## Trypanosoma brucei Tb927.9.11270, t- complex protein 1 (eta subunit), putative [Tb927.9.11270:mRNA-p1]

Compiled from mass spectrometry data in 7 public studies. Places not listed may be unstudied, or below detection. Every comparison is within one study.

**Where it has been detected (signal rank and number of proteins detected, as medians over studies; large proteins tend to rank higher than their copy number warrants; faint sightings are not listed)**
- bloodstream form [no. 100 of 3900 (1 study)]
- cultured cells [no. 210 of 3700 (4 studies, 37 to 330)]

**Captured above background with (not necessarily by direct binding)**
- eYFP-MVP1 pull-down vs untagged parental control, Triton X-100 low salt [anti-GFP pull-downs from procyclic-form Trypanosoma brucei brucei cells]: 2.2-fold (n=3)
- TbVPS23 pull-down vs untagged control pull-down [anti-GFP pull-downs from cryomilled Trypanosoma brucei cells]: 4.3-fold (n=2)